== MGAL_10B006662 (Large subunit ribosomal protein L18e), Mytilus galloprovincialis ==

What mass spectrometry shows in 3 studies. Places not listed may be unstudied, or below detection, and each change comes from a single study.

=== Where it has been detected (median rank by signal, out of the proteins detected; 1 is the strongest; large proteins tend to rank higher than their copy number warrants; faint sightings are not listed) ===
hemocytes [rank 370 of 1100 (1 study)]
oocytes [rank 740 of 2700 (1 study)]
gill [rank 1100 of 3600 (1 study)]